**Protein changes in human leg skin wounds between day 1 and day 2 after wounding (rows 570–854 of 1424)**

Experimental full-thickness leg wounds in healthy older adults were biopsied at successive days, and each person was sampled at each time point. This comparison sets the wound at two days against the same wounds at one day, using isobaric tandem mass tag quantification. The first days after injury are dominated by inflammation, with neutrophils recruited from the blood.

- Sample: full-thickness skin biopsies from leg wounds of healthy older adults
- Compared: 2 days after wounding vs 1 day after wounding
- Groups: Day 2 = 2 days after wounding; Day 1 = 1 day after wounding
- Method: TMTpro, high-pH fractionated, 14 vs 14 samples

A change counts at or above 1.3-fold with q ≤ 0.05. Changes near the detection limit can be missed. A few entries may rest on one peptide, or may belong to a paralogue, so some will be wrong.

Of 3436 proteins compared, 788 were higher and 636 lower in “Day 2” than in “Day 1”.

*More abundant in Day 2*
- Interleukin-8 (CXCL8)  1.7-fold
- Apolipoprotein M (APOM)  1.7-fold
- Rho-associated protein kinase 2 (ROCK2)  1.7-fold
- Complement C4-A (C4A)  1.7-fold
- NACHT, LRR and PYD domains-containing protein 6 (NLRP6)  1.7-fold
- Fructose-1,6-bisphosphatase isozyme 2 (FBP2)  1.7-fold
- Flavin reductase (NADPH) (BLVRB)  1.7-fold
- Actin-related protein 2/3 complex subunit 2 (ARPC2)  1.7-fold
- Serpin B4 (SERPINB4)  1.7-fold
- Epoxide hydrolase 1 (EPHX1)  1.7-fold
- Nesprin-3 (SYNE3)  1.7-fold
- Pituitary tumor-transforming gene 1 protein-interacting protein (PTTG1IP)  1.7-fold
- Estradiol 17-beta-dehydrogenase 11 (HSD17B11)  1.7-fold
- Peroxidasin homolog (PXDN)  1.7-fold
- Ras-related protein Rab-18 (RAB18)  1.7-fold
- Host cell factor 1 (HCFC1)  1.7-fold
- Amyloid beta A4 precursor protein-binding family B member 1-interacting protein (APBB1IP)  1.7-fold
- Carboxypeptidase M (CPM)  1.7-fold
- Clustered mitochondria protein homolog (CLUH)  1.7-fold
- Ubiquitin-conjugating enzyme E2 variant 1 (UBE2V1)  1.7-fold
- ADP-ribosylation factor-like protein 8A (ARL8A)  1.7-fold
- ATP-dependent Clp protease proteolytic subunit, mitochondrial (CLPP)  1.7-fold
- Calretinin (CALB2)  1.7-fold
- Desmoglein-3 (DSG3)  1.7-fold
- SLC35A4 upstream open reading frame protein (SLC35A4)  1.6-fold
- Laminin subunit gamma-1 (LAMC1)  1.6-fold
- ATP-citrate synthase (ACLY)  1.6-fold
- Monocarboxylate transporter 1 (SLC16A1)  1.6-fold
- Immunoglobulin heavy variable 3-53 (IGHV3-53)  1.6-fold
- RNA polymerase II-associated protein 3 (RPAP3)  1.6-fold
- Apolipoprotein F (APOF)  1.6-fold
- Nesprin-1 (SYNE1)  1.6-fold
- STAM-binding protein (STAMBP)  1.6-fold
- Carboxypeptidase N catalytic chain (CPN1)  1.6-fold
- Nuclear pore complex protein Nup155 (NUP155)  1.6-fold
- Lymphocyte-specific protein 1 (LSP1)  1.6-fold
- Phosphatidylinositol-3-phosphatase SAC1 (SACM1L)  1.6-fold
- Cell adhesion molecule CEACAM1 (CEACAM1)  1.6-fold
- Retinal rod rhodopsin-sensitive cGMP 3',5'-cyclic phosphodiesterase subunit delta (PDE6D)  1.6-fold
- L-xylulose reductase (DCXR)  1.6-fold
- Actin-related protein 2/3 complex subunit 4 (ARPC4)  1.6-fold
- Glycogen phosphorylase, liver form (PYGL)  1.6-fold
- Torsin-1A-interacting protein 1 (TOR1AIP1)  1.6-fold
- Diacylglycerol kinase alpha (DGKA)  1.6-fold
- Arf-GAP with SH3 domain, ANK repeat and PH domain-containing protein 3 (ASAP3)  1.6-fold
- ATP-binding cassette sub-family F member 2 (ABCF2)  1.6-fold
- Peroxisomal trans-2-enoyl-CoA reductase (PECR)  1.6-fold
- Vacuolar protein-sorting-associated protein 36 (VPS36)  1.6-fold
- 2',5'-phosphodiesterase 12 (PDE12)  1.6-fold
- Glutamate--cysteine ligase regulatory subunit (GCLM)  1.6-fold
- Protein Z-dependent protease inhibitor (SERPINA10)  1.6-fold
- Sulfhydryl oxidase 2 (QSOX2)  1.6-fold
- Alpha-2-antiplasmin (SERPINF2)  1.6-fold
- Tyrosine-protein phosphatase non-receptor type 1 (PTPN1)  1.6-fold
- Rho guanine nucleotide exchange factor 9 (ARHGEF9)  1.6-fold
- Caveolin-1 (CAV1)  1.6-fold
- Rho GDP-dissociation inhibitor 2 (ARHGDIB)  1.6-fold
- Transmembrane emp24 domain-containing protein 9 (TMED9)  1.6-fold
- Rho guanine nucleotide exchange factor 1 (ARHGEF1)  1.6-fold
- Hydroxyacylglutathione hydrolase, mitochondrial (HAGH)  1.6-fold
- Monoglyceride lipase (MGLL)  1.6-fold
- Leukotriene A-4 hydrolase (LTA4H)  1.6-fold
- Regulator of microtubule dynamics protein 1 (RMDN1)  1.6-fold
- Metalloproteinase inhibitor 1 (TIMP1)  1.6-fold
- Vasodilator-stimulated phosphoprotein (VASP)  1.6-fold
- Rab3 GTPase-activating protein catalytic subunit (RAB3GAP1)  1.6-fold
- Synaptosomal-associated protein 23 (SNAP23)  1.6-fold
- Ras-related protein Rap-1b (RAP1B)  1.6-fold
- Glutathione S-transferase omega-1 (GSTO1)  1.6-fold
- Non-selective voltage-gated ion channel VDAC3 (VDAC3)  1.6-fold
- DNA replication licensing factor MCM2 (MCM2)  1.6-fold
- Apolipoprotein A-I (APOA1)  1.6-fold
- Hormone-sensitive lipase (LIPE)  1.6-fold
- Dolichyl-diphosphooligosaccharide--protein glycosyltransferase subunit STT3B (STT3B)  1.6-fold
- DNA replication licensing factor MCM6 (MCM6)  1.6-fold
- Laminin subunit beta-1 (LAMB1)  1.6-fold
- Mitochondrial import inner membrane translocase subunit TIM50 (TIMM50)  1.6-fold
- Rho-associated protein kinase 1 (ROCK1)  1.6-fold
- (E3-independent) E2 ubiquitin-conjugating enzyme (UBE2O)  1.6-fold
- HLA class II histocompatibility antigen, DP alpha 1 chain (HLA-DPA1)  1.6-fold
- Protein mono-ADP-ribosyltransferase PARP4 (PARP4)  1.6-fold
- Ras-related protein Rab-22A (RAB22A)  1.6-fold
- Fermitin family homolog 1 (FERMT1)  1.6-fold
- Acyl-coenzyme A thioesterase 1 (ACOT1)  1.6-fold
- TBC1 domain family member 4 (TBC1D4)  1.6-fold
- Protein VAC14 homolog (VAC14)  1.6-fold
- COMM domain-containing protein 8 (COMMD8)  1.6-fold
- ERO1-like protein alpha (ERO1A)  1.6-fold
- Matrix-remodeling-associated protein 5 (MXRA5)  1.6-fold
- Collagen alpha-1(XV) chain (COL15A1)  1.6-fold
- ADP-ribosyl cyclase/cyclic ADP-ribose hydrolase 2 (BST1)  1.6-fold
- Ethylmalonyl-CoA decarboxylase (ECHDC1)  1.6-fold
- Prostaglandin E synthase 2 (PTGES2)  1.6-fold
- Properdin (CFP)  1.6-fold
- V-type proton ATPase subunit C 1 (ATP6V1C1)  1.6-fold
- ADP-ribosylation factor 4 (ARF4)  1.6-fold
- Exportin-7 (XPO7)  1.6-fold
- Trafficking protein particle complex subunit 3 (TRAPPC3)  1.6-fold
- Serine/threonine-protein kinase TAO1 (TAOK1)  1.6-fold
- Nicotinamide phosphoribosyltransferase (NAMPT)  1.6-fold
- Phospholipid transfer protein (PLTP)  1.6-fold
- Mitochondrial import receptor subunit TOM70 (TOMM70)  1.6-fold
- Methylosome protein WDR77 (WDR77)  1.6-fold
- DNA topoisomerase 2-beta (TOP2B)  1.6-fold
- Myotubularin (MTM1)  1.6-fold
- Ras-related protein Rab-2A (RAB2A)  1.6-fold
- Guanine nucleotide-binding protein subunit beta-4 (GNB4)  1.6-fold
- Erlin-1 (ERLIN1)  1.6-fold
- Actin-related protein 10 (ACTR10)  1.6-fold
- BOS complex subunit NOMO2 (NOMO2)  1.6-fold
- Protein S100-A7 (S100A7)  1.6-fold
- Serine palmitoyltransferase 1 (SPTLC1)  1.6-fold
- Adipose-secreted signaling protein (ADISSP)  1.6-fold
- Transducin-like enhancer protein 1 (TLE1)  1.6-fold
- Serine hydroxymethyltransferase, mitochondrial (SHMT2)  1.5-fold
- Platelet endothelial cell adhesion molecule (PECAM1)  1.5-fold
- Phosphatidylinositol 3-kinase regulatory subunit alpha (PIK3R1)  1.5-fold
- Osteopetrosis-associated transmembrane protein 1 (OSTM1)  1.5-fold
- Importin-5 (IPO5)  1.5-fold
- Deubiquitinase OTUD6B (OTUD6B)  1.5-fold
- UDP-glucose:glycoprotein glucosyltransferase 1 (UGGT1)  1.5-fold
- Vitamin K-dependent protein S (PROS1)  1.5-fold
- Golgi-associated plant pathogenesis-related protein 1 (GLIPR2)  1.5-fold
- Protein arginine N-methyltransferase 5 (PRMT5)  1.5-fold
- Rho guanine nucleotide exchange factor 6 (ARHGEF6)  1.5-fold
- Serine/threonine-protein kinase 10 (STK10)  1.5-fold
- COP9 signalosome complex subunit 6 (COPS6)  1.5-fold
- Argininosuccinate lyase (ASL)  1.5-fold
- Glia maturation factor gamma (GMFG)  1.5-fold
- Protein phosphatase 1F (PPM1F)  1.5-fold
- Metalloreductase STEAP4 (STEAP4)  1.5-fold
- Ubiquitin carboxyl-terminal hydrolase 24 (USP24)  1.5-fold
- Thrombospondin-3 (THBS3)  1.5-fold
- Serine/threonine-protein phosphatase 2A catalytic subunit alpha isoform (PPP2CA)  1.5-fold
- Vitamin K-dependent protein C (PROC)  1.5-fold
- Tyrosine-protein kinase CSK (CSK)  1.5-fold
- Serine/threonine-protein phosphatase 6 catalytic subunit (PPP6C)  1.5-fold
- Rab11 family-interacting protein 1 (RAB11FIP1)  1.5-fold
- Ras-related protein Rab-32 (RAB32)  1.5-fold
- Ribosome biogenesis regulatory protein homolog (RRS1)  1.5-fold
- Cullin-1 (CUL1)  1.5-fold
- Ragulator complex protein LAMTOR2 (LAMTOR2)  1.5-fold

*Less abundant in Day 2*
- Heterogeneous nuclear ribonucleoprotein D-like (HNRNPDL)  1.6-fold
- UV excision repair protein RAD23 homolog B (RAD23B)  1.6-fold
- Transcriptional activator protein Pur-alpha (PURA)  1.6-fold
- Epsin-2 (EPN2)  1.6-fold
- Glutaredoxin-related protein 5, mitochondrial (GLRX5)  1.6-fold
- Suprabasin (SBSN)  1.6-fold
- Collagen alpha-1(V) chain (COL5A1)  1.6-fold
- Olfactomedin-like protein 1 (OLFML1)  1.6-fold
- Syntaxin-4 (STX4)  1.6-fold
- Beta-2-microglobulin (B2M)  1.6-fold
- Transmembrane glycoprotein NMB (GPNMB)  1.6-fold
- Elongation factor 1-delta (EEF1D)  1.6-fold
- ATP synthase F(1) complex subunit delta, mitochondrial (ATP5F1D)  1.6-fold
- Cystatin-B (CSTB)  1.6-fold
- Large ribosomal subunit protein eL19 (RPL19)  1.6-fold
- Interleukin-1 receptor antagonist protein (IL1RN)  1.6-fold
- Reticulocalbin-1 (RCN1)  1.6-fold
- LIM domain-binding protein 3 (LDB3)  1.6-fold
- Small nuclear ribonucleoprotein Sm D1 (SNRPD1)  1.6-fold
- DnaJ homolog subfamily B member 12 (DNAJB12)  1.6-fold
- Charged multivesicular body protein 4b (CHMP4B)  1.6-fold
- Myosin regulatory light polypeptide 9 (MYL9)  1.6-fold
- Mitochondrial import inner membrane translocase subunit Tim9 (TIMM9)  1.6-fold
- Disks large homolog 3 (DLG3)  1.6-fold
- Thioredoxin (TXN)  1.6-fold
- Nuclear factor 1 X-type (NFIX)  1.6-fold
- Putative phospholipase B-like 2 (PLBD2)  1.6-fold
- Somatomedin-B and thrombospondin type-1 domain-containing protein (SBSPON)  1.6-fold
- Protein disulfide isomerase CRELD2 (CRELD2)  1.6-fold
- Carbonyl reductase [NADPH] 3 (CBR3)  1.6-fold
- Cytochrome c oxidase subunit 5A, mitochondrial (COX5A)  1.6-fold
- Lipoma-preferred partner (LPP)  1.5-fold
- Caveolae-associated protein 1 (CAVIN1)  1.5-fold
- Inositol monophosphatase 2 (IMPA2)  1.5-fold
- Cdc42-interacting protein 4 (TRIP10)  1.5-fold
- Eukaryotic translation initiation factor 4E type 2 (EIF4E2)  1.5-fold
- Isocitrate dehydrogenase [NAD] subunit gamma, mitochondrial (IDH3G)  1.5-fold
- Ribosomal protein eS27-like (RPS27L)  1.5-fold
- Myosin light chain kinase, smooth muscle (MYLK)  1.5-fold
- Density-regulated protein (DENR)  1.5-fold
- Legumain (LGMN)  1.5-fold
- Band 4.1-like protein 2 (EPB41L2)  1.5-fold
- Prelamin-A/C (LMNA)  1.5-fold
- ATP-dependent RNA helicase DDX19A (DDX19A)  1.5-fold
- Reticulocalbin-3 (RCN3)  1.5-fold
- Nucleolar complex protein 2 homolog (NOC2L)  1.5-fold
- Hematopoietic prostaglandin D synthase (HPGDS)  1.5-fold
- Neuroblast differentiation-associated protein AHNAK (AHNAK)  1.5-fold
- Large ribosomal subunit protein uL22 (RPL17)  1.5-fold
- Programmed cell death protein 4 (PDCD4)  1.5-fold
- Endosialin (CD248)  1.5-fold
- Rho guanine nucleotide exchange factor 17 (ARHGEF17)  1.5-fold
- CB1 cannabinoid receptor-interacting protein 1 (CNRIP1)  1.5-fold
- Xaa-Pro dipeptidase (PEPD)  1.5-fold
- Transcription factor A, mitochondrial (TFAM)  1.5-fold
- Thioredoxin domain-containing protein 12 (TXNDC12)  1.5-fold
- Heterogeneous nuclear ribonucleoproteins C1/C2 (HNRNPC)  1.5-fold
- LIM and SH3 domain protein 1 (LASP1)  1.5-fold
- Paralemmin-1 (PALM)  1.5-fold
- Cartilage oligomeric matrix protein (COMP)  1.5-fold
- Beta-glucuronidase (GUSB)  1.5-fold
- Receptor-type tyrosine-protein phosphatase S (PTPRS)  1.5-fold
- Raftlin (RFTN1)  1.5-fold
- Alpha-1-acid glycoprotein 2 (ORM2)  1.5-fold
- Cadherin-13 (CDH13)  1.5-fold
- Aldo-keto reductase family 1 member B1 (AKR1B1)  1.5-fold
- SWI/SNF-related matrix-associated actin-dependent regulator of chromatin subfamily E member 1 (SMARCE1)  1.5-fold
- mRNA cap guanine-N(7) methyltransferase (RNMT)  1.5-fold
- Protein AHNAK2 (AHNAK2)  1.5-fold
- Protein kinase C and casein kinase substrate in neurons protein 3 (PACSIN3)  1.5-fold
- NADH dehydrogenase [ubiquinone] 1 alpha subcomplex subunit 6 (NDUFA6)  1.5-fold
- Glucosidase 2 subunit beta (PRKCSH)  1.5-fold
- Scavenger receptor class A member 5 (SCARA5)  1.5-fold
- Coiled-coil domain-containing protein 50 (CCDC50)  1.5-fold
- Lupus La protein (SSB)  1.5-fold
- Ornithine aminotransferase, mitochondrial (OAT)  1.5-fold
- Nascent polypeptide-associated complex subunit alpha (NACA)  1.5-fold
- Sorting nexin-12 (SNX12)  1.5-fold
- Small ribosomal subunit protein eS28 (RPS28)  1.5-fold
- Protein phosphatase 1 regulatory subunit 12A (PPP1R12A)  1.5-fold
- Fatty acid-binding protein, heart (FABP3)  1.5-fold
- Four and a half LIM domains protein 1 (FHL1)  1.5-fold
- Inorganic pyrophosphatase (PPA1)  1.5-fold
- Protein S100-A10 (S100A10)  1.5-fold
- Dihydropyrimidinase-related protein 3 (DPYSL3)  1.5-fold
- Calumenin (CALU)  1.5-fold
- 14-3-3 protein sigma (SFN)  1.5-fold
- Macrophage migration inhibitory factor (MIF)  1.5-fold
- Nucleosome assembly protein 1-like 1 (NAP1L1)  1.5-fold
- PDZ and LIM domain protein 1 (PDLIM1)  1.5-fold
- Periostin (POSTN)  1.5-fold
- Ran-specific GTPase-activating protein (RANBP1)  1.5-fold
- Protein DEK (DEK)  1.5-fold
- Rho GTPase-activating protein 18 (ARHGAP18)  1.5-fold
- Ensconsin (MAP7)  1.5-fold
- Death-associated protein 1 (DAP)  1.5-fold
- Cadherin-1 (CDH1)  1.5-fold
- Coiled-coil domain-containing protein 9 (CCDC9)  1.5-fold
- Thymosin beta-10 (TMSB10)  1.5-fold
- Partner of Y14 and mago (PYM1)  1.5-fold
- Protein HGH1 homolog (HGH1)  1.5-fold
- Chromobox protein homolog 1 (CBX1)  1.5-fold
- Sickle tail protein homolog (KIAA1217)  1.5-fold
- Large ribosomal subunit protein eL32 (RPL32)  1.5-fold
- Aldo-keto reductase family 1 member A1 (AKR1A1)  1.5-fold
- Large ribosomal subunit protein eL24 (RPL24)  1.5-fold
- D-3-phosphoglycerate dehydrogenase (PHGDH)  1.5-fold
- Endophilin-A2 (SH3GL1)  1.5-fold
- Complement component 1 Q subcomponent-binding protein, mitochondrial (C1QBP)  1.5-fold
- Coiled-coil domain-containing protein 6 (CCDC6)  1.5-fold
- Glycine cleavage system H protein, mitochondrial (GCSH)  1.5-fold
- Biglycan (BGN)  1.5-fold
- DnaJ homolog subfamily B member 2 (DNAJB2)  1.5-fold
- ADP-sugar pyrophosphatase (NUDT5)  1.5-fold
- Adapter molecule crk (CRK)  1.5-fold
- Tropomyosin alpha-4 chain (TPM4)  1.5-fold
- CLIP-associating protein 1 (CLASP1)  1.5-fold
- F-actin-uncapping protein LRRC16A (CARMIL1)  1.5-fold
- Methionine aminopeptidase 1 (METAP1)  1.5-fold
- DNA repair nuclease/redox regulator APEX1 (APEX1)  1.5-fold
- RNA-binding motif protein, X chromosome (RBMX)  1.5-fold
- Small ribosomal subunit protein eS19 (RPS19)  1.5-fold
- Voltage-gated monoatomic cation channel TMEM109 (TMEM109)  1.5-fold
- Histone H3-7 (H3-7)  1.5-fold
- Histamine N-methyltransferase (HNMT)  1.5-fold
- cAMP-dependent protein kinase type I-alpha regulatory subunit (PRKAR1A)  1.5-fold
- Thioredoxin domain-containing protein 11 (TXNDC11)  1.5-fold
- Transcription factor BTF3 homolog 4 (BTF3L4)  1.5-fold
- CD44 antigen (CD44)  1.4-fold
- Tripeptidyl-peptidase 1 (TPP1)  1.4-fold
- Periplakin (PPL)  1.4-fold
- Retroviral-like aspartic protease 1 (ASPRV1)  1.4-fold
- Parkinson disease protein 7 (PARK7)  1.4-fold
- E3 ubiquitin-protein ligase Itchy homolog (ITCH)  1.4-fold
- Acyl carrier protein, mitochondrial (NDUFAB1)  1.4-fold
- Myeloid-derived growth factor (MYDGF)  1.4-fold
- Dipeptidyl peptidase 4 (DPP4)  1.4-fold
- DnaJ homolog subfamily C member 8 (DNAJC8)  1.4-fold
- Sciellin (SCEL)  1.4-fold
- Small ribosomal subunit protein eS25 (RPS25)  1.4-fold
- Testin (TES)  1.4-fold
- Microtubule-associated protein 1B (MAP1B)  1.4-fold
- Palmdelphin (PALMD)  1.4-fold